Gem-associated protein 4 (GEMIN4), Homo sapiens [P57678] (entries 1 to 204 of 614)

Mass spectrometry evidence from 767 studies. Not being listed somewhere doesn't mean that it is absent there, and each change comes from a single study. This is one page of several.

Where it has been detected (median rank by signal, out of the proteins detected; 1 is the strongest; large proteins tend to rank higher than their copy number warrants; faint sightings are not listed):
LP-1 cells  rank 180 of 8100 (1 study)
OPM-2 cells  rank 330 of 8100 (1 study)
MDA-MB-231-LM2 cells  rank 310 of 5600 (1 study)
CHLA-266 cells  rank 470 of 2700 (1 study)
SK-BR-3 cells  rank 670 of 5600 (1 study)
giant cell tumor of bone cells  rank 790 of 7000 (1 study)
osteosarcoma cells  rank 980 of 7100 (1 study)
Flp-In T-REx 293 cells  rank 1100 of 8300 (1 study)
cervical squamous cell carcinoma cells  rank 960 of 6300 (1 study)
U1 cells (Homo sapiens with Human immunodeficiency virus 1)  rank 1000 of 6400 (1 study)
SNU-C5 cells (Homo sapiens with Escherichia coli)  rank 1200 of 9100 (1 study)
cultured cancer cells  rank 1200 of 8300 (1 study)
UM-UC-3 cells  rank 840 of 4100 (2 studies, 500 to 1200)
D283 Med cells  rank 1300 of 9600 (1 study)
CHME3 cells  rank 820 of 3800 (1 study)
CD8+ CAR-T cells  rank 1100 of 6400 (1 study)
SNU-C5 cells  rank 1200 of 8000 (1 study)
293T cells (Homo sapiens with Severe acute respiratory syndrome coronavirus 2)  rank 1200 of 7600 (1 study)
143B cells  rank 970 of 4500 (1 study)
pluripotent stem cells  rank 1100 of 5600 (1 study)
Mast97 cells  rank 1400 of 8700 (1 study)
MFM223 and MDA-MB-231 cells  rank 1300 of 6900 (1 study)
TIG-3 cells  rank 1300 of 6700 (1 study)
fibroblasts (Homo sapiens with Human betaherpesvirus 5)  rank 1300 of 6900 (1 study)
Hep3B2.1-7 cells  rank 1300 of 6600 (1 study)
ovarian clear cell carcinoma cells  rank 1300 of 6100 (1 study)
KCNR cells  rank 1600 of 8700 (1 study)
bone marrow mesenchymal stem cells  rank 1200 of 5500 (2 studies, 1100 to 1400)
A549 cells (Homo sapiens with Simian adenovirus Y25 with Severe acute respiratory syndrome coronavirus 2)  rank 1400 of 6400 (1 study)
prostate tumor orthograft (Homo sapiens with Mus musculus)  rank 920 of 3000 (1 study)
MAST109 cells  rank 1600 of 8700 (1 study)
sperm  rank 1100 of 4000 (7 studies, 510 to 1400)
GSC456 glioblastoma stem cells  rank 1500 of 7000 (1 study)
JeKo-1 cells  rank 1300 of 5500 (1 study)
RT-112 cells  rank 930 of 2600 (1 study)
A549 cells (Homo sapiens with Human adenovirus C serotype 5)  rank 1400 of 5600 (1 study)
TEX cells  rank 1500 of 6800 (1 study)
Ewing sarcoma xenograft tumors (Homo sapiens with Mus musculus)  rank 1400 of 5600 (1 study)
Huh7 cells (Homo sapiens with Severe acute respiratory syndrome coronavirus 2)  rank 1600 of 7600 (1 study)
liver sinusoidal endothelial cells  rank 1600 of 6800 (1 study)
OCI-Ly1 cells  rank 1700 of 7900 (1 study)
trophectoderm-like cells  rank 1800 of 8600 (1 study)
293T cells  rank 1400 of 5400 (2 studies, 1200 to 1600)
T-REx-293 cells  rank 1600 of 7100 (2 studies, 1200 to 2000)
NALM-6 cells  rank 1700 of 8100 (1 study)
HFFF2 cells (Homo sapiens with Human betaherpesvirus 5)  rank 1600 of 6800 (1 study)
U937 cells  rank 1500 of 5800 (5 studies, 1200 to 2200)
SNU-423 cells  rank 1600 of 6600 (1 study)
SaOS-2 cells  rank 1500 of 5400 (2 studies, 1200 to 1700)
HAP1 cells  rank 1700 of 7000 (12 studies, middle half 1100 to 2400)
PSN1 cells  rank 1900 of 8900 (1 study)
LM2 cells  rank 1800 of 7400 (1 study)
fibroblasts (Homo sapiens with Murine respirovirus)  rank 1800 of 7300 (1 study)
HEK293T cells (Homo sapiens with Severe acute respiratory syndrome coronavirus 2)  rank 1500 of 5200 (1 study)
skeletal muscle fibers  rank 1200 of 3200 (1 study)
BLM cells  rank 1800 of 7700 (1 study)
HPNE cells  rank 1500 of 4900 (1 study)
embryonic stem cells  rank 1800 of 7200 (5 studies, 1300 to 3500)
tumor pericytes  rank 1600 of 5600 (1 study)
PL-21 cells  rank 1600 of 5700 (1 study)
lymphoma cell lines  rank 2100 of 9100 (1 study)
iPSC-derived astrocytes  rank 1800 of 6900 (3 studies, 1300 to 3800)
HEK293T cells  rank 1600 of 5400 (39 studies, middle half 1200 to 2000)
NCI-H1568 cells  rank 1800 of 7200 (1 study)
MEL202 R625G-DEG cells  rank 1900 of 7900 (1 study)
Huh7 cells (Homo sapiens with MERS coronavirus)  rank 1800 of 6900 (1 study)
induced pluripotent stem cells  rank 1900 of 7700 (15 studies, middle half 1600 to 2300)
A673 cells  rank 1700 of 5900 (2 studies, 1200 to 2200)
naive pluripotent stem cells  rank 1500 of 4300 (1 study)
A549 cells (Homo sapiens with Influenza B virus)  rank 1600 of 5300 (1 study)
Huh7 cells (Homo sapiens with SARS coronavirus)  rank 1800 of 6500 (1 study)
fibroblasts  rank 1900 of 7300 (3 studies, 1800 to 3000)
HCCLM3 cells  rank 1700 of 5800 (1 study)
KBM-7 cells  rank 2000 of 7500 (1 study)
Flp-In 293 cells  rank 2000 of 7700 (1 study)
prostate cancer cells  rank 2100 of 8400 (2 studies, 1300 to 2900)
RKO cells  rank 1700 of 5600 (8 studies, middle half 1700 to 1900)
stem cell-derived cerebral organoids  rank 1700 of 5600 (1 study)
SCaBER cells  rank 1700 of 5400 (1 study)
OCI cells  rank 1200 of 2900 (1 study)
osteoblasts  rank 2000 of 7100 (1 study)
A549-ACE2 cells (Homo sapiens with Severe acute respiratory syndrome coronavirus 2)  rank 1800 of 5700 (3 studies, 1700 to 2500)
HCT116 cells  rank 1700 of 5400 (31 studies, middle half 1500 to 2100)
EOL-1 cells  rank 1800 of 5900 (1 study)
HEK293 cells  rank 1800 of 6100 (43 studies, middle half 1300 to 2200)
LS1034 cells  rank 2100 of 7900 (1 study)
RMG-1 cells  rank 1200 of 2500 (1 study)
RS4;11 cells  rank 1800 of 5800 (1 study)
cultured breast cell line  rank 2000 of 6900 (1 study)
MRC-5 cells (Homo sapiens with Simian adenovirus Y25 with Severe acute respiratory syndrome coronavirus 2)  rank 1800 of 5900 (1 study)
A549-ACE2 cells  rank 1800 of 5700 (3 studies, 1600 to 2500)
Ramos cells  rank 1900 of 6600 (3 studies, 330 to 2800)
A431 cells  rank 2100 of 7900 (3 studies, 1300 to 2800)
IMR-90 cells  rank 2100 of 7500 (1 study)
EA.hy926 cells  rank 2200 of 7900 (2 studies, 1300 to 3000)
OCI-AML3 cells  rank 1600 of 4300 (3 studies, 1300 to 2100)
hTERT RPE-1 cells  rank 2000 of 7100 (3 studies, 1700 to 2200)
glioma stem cells  rank 2200 of 8500 (2 studies, 2000 to 2500)
MIA PaCa-2 cells  rank 1900 of 6100 (9 studies, middle half 1500 to 2100)
SIG-M5 cells  rank 1900 of 5800 (1 study)
A549-hACE2 cells (Homo sapiens with Severe acute respiratory syndrome coronavirus 2)  rank 2000 of 6700 (1 study)
22Rv1 cells  rank 1800 of 5200 (7 studies, 120 to 3400)
A375 cells  rank 1900 of 5800 (13 studies, middle half 1500 to 2200)
NB4 cells  rank 1900 of 6000 (1 study)
QBI-293 cells  rank 2100 of 7000 (1 study)
MCF-7 cells  rank 2000 of 6400 (20 studies, middle half 1700 to 2500)
PLB-985 cells  rank 1900 of 5900 (1 study)
SK-MEL-147 cells  rank 2200 of 8000 (1 study)
HEK293 Flp-In cells  rank 2300 of 8400 (1 study)
LM3 cells  rank 1800 of 5300 (1 study)
LS180 cells  rank 2600 of 11000 (1 study)
NCI-H1975 cells  rank 2200 of 7900 (1 study)
HT-1080 cells  rank 2000 of 6200 (4 studies, 1500 to 2500)
A431/CCKBR cells  rank 1500 of 3500 (1 study)
SK-MEL-2 cells  rank 2100 of 6600 (1 study)
U251 cells  rank 2100 of 6600 (2 studies, 1900 to 2300)
SEM cells  rank 2300 of 8100 (1 study)
iPSC-derived cardiac cells  rank 2100 of 6800 (1 study)
OVCAR-8 cells  rank 2000 of 6300 (2 studies, 1500 to 2600)
A1847 cells  rank 1700 of 4400 (1 study)
UT-7 cells  rank 2000 of 5900 (1 study)
ML-2 cells  rank 2000 of 5800 (1 study)
A549-hACE2 cells  rank 2100 of 6700 (1 study)
GAMG cells  rank 2200 of 7000 (2 studies, 2000 to 2300)
bladder cancer cell lines  rank 1800 of 4900 (1 study)
ME-1 cells  rank 2000 of 5800 (1 study)
MNT-1 cells  rank 2000 of 5800 (2 studies, 1400 to 2600)
LNCaP cells  rank 2100 of 6300 (5 studies, 160 to 3600)
HPAF-II cells  rank 1900 of 4900 (1 study)
MM6 cells  rank 2000 of 5900 (1 study)
OE33 cells  rank 1800 of 4600 (2 studies, 1400 to 2200)
SK-N-BE(2) cells (Homo sapiens with Human alphaherpesvirus 3)  rank 2000 of 5600 (1 study)
SKM-1 cells  rank 2100 of 6000 (1 study)
SeAx cells  rank 1600 of 3500 (1 study)
NB1 cells  rank 2400 of 8300 (2 studies, 2400 to 2500)
SW480 cells  rank 2200 of 6900 (7 studies, 2000 to 3100)
iPS cells  rank 1700 of 3800 (4 studies, 1100 to 2500)
BxPC-3 cells  rank 1600 of 3400 (2 studies, 1500 to 1600)
H9 embryonic stem cells  rank 1800 of 4600 (1 study)
A549 cells  rank 2200 of 6500 (24 studies, middle half 1700 to 2800)
SD-1 cells  rank 2100 of 5700 (1 study)
triple-negative breast cancer cells  rank 1300 of 2300 (1 study)
KYSE-270 cells  rank 2500 of 8300 (1 study)
OECM-1 cells  rank 2200 of 6700 (1 study)
HEK293A cells  rank 1800 of 4400 (1 study)
GP2d cells  rank 2200 of 6200 (1 study)
T47D cells  rank 2100 of 5700 (4 studies, 570 to 3100)
MCF10A cells  rank 2300 of 6800 (6 studies, 420 to 4400)
MOLM-13 cells  rank 2100 of 5800 (3 studies, 1800 to 2500)
SK-MEL-28 cells  rank 2300 of 7000 (2 studies, 1000 to 3600)
KG-1 cells  rank 2100 of 6000 (1 study)
MV4-11 cells  rank 2300 of 6700 (5 studies, 2100 to 4000)
embryoid bodies  rank 2400 of 7200 (1 study)
imBMEP-A cells  rank 1600 of 3500 (1 study)
kidney tubular epithelial cells  rank 2700 of 9200 (1 study)
1321N1 cells  rank 2900 of 11000 (1 study)
NCI-H660 cells  rank 2700 of 9500 (1 study)
HL-60 cells  rank 2100 of 5500 (4 studies, 1600 to 2500)
WM239A cells  rank 2400 of 7200 (1 study)
HUVEC-CS cells  rank 2200 of 5900 (1 study)
K562 cells  rank 2200 of 6100 (21 studies, middle half 1800 to 2500)
HEL92.1.7 cells  rank 2200 of 5800 (1 study)
cholangiocytes  rank 2500 of 7500 (1 study)
MDA-MB-231 cells  rank 2100 of 5600 (23 studies, middle half 1400 to 2500)
U2OS cells  rank 2100 of 5200 (18 studies, middle half 1800 to 2400)
SW620 cells  rank 2300 of 6700 (4 studies, 1900 to 2900)
MelJuSo cells  rank 2000 of 5000 (2 studies, 1900 to 2100)
hepatic stellate cells  rank 2300 of 6400 (1 study)
SH-SY5Y cells  rank 2500 of 7500 (12 studies, middle half 1600 to 2900)
hESC-derived organoids  rank 2400 of 7200 (1 study)
SiHa cells (Homo sapiens with Human papillomavirus type 16)  rank 1800 of 3900 (1 study)
BT-549 cells  rank 2400 of 7000 (3 studies, 2300 to 2800)
Expi293F cells  rank 1700 of 3400 (1 study)
LX-2 cells  rank 2500 of 7300 (2 studies, 2000 to 3000)
H460 cells  rank 2400 of 6500 (1 study)
OCI-AML5 cells  rank 2200 of 5900 (1 study)
SW1463 cells  rank 2700 of 8600 (1 study)
HaCaT cells  rank 2700 of 8400 (3 studies, 2100 to 2900)
Burkitt lymphoma tumor  rank 2000 of 4900 (1 study)
HEL cells  rank 2200 of 5500 (1 study)
H1299 cells  rank 2500 of 7300 (3 studies, 2200 to 3000)
OCI-AML2 cells  rank 2100 of 5200 (2 studies, 2100 to 2200)
Calu-3 cells (Homo sapiens with Severe acute respiratory syndrome coronavirus 2)  rank 2600 of 7400 (4 studies, 2100 to 3600)
Huh7 cells  rank 2600 of 7500 (8 studies, middle half 2100 to 2900)
BT12 cells  rank 1400 of 2400 (1 study)
JJN-3 cells  rank 2700 of 8400 (1 study)
organotypic epidermis  rank 2400 of 6700 (1 study)
SET-2 cells  rank 2300 of 5900 (1 study)
SUM159PT cells  rank 2300 of 5600 (5 studies, 580 to 3700)
MDA-MB-468 cells  rank 2400 of 6200 (4 studies, 520 to 2600)
LN-229 cells  rank 1600 of 2900 (1 study)
Jurkat cells  rank 2400 of 6500 (14 studies, middle half 2000 to 2600)
LUHMES cells  rank 2100 of 4700 (2 studies)
KM12SM cells  rank 2500 of 6700 (1 study)
THP-1 cells  rank 2400 of 6000 (11 studies, middle half 1900 to 2800)
PEO1 cells  rank 2400 of 6300 (1 study)
SCC13 cells  rank 2000 of 4400 (1 study)
PC-3 cells  rank 2500 of 6600 (8 studies, middle half 2000 to 2700)
A549 cells (Homo sapiens with Severe acute respiratory syndrome coronavirus 2)  rank 2200 of 5200 (2 studies, 1900 to 2500)
KM12 cells  rank 2300 of 5500 (2 studies, 1900 to 2700)
DAOY cells  rank 2400 of 5900 (2 studies, 2200 to 2600)
induced neurons  rank 2600 of 6700 (4 studies, 550 to 3000)
N/TERT-1 keratinocytes  rank 2600 of 6900 (1 study)
Huh1 cells  rank 2400 of 5900 (2 studies, 1100 to 3700)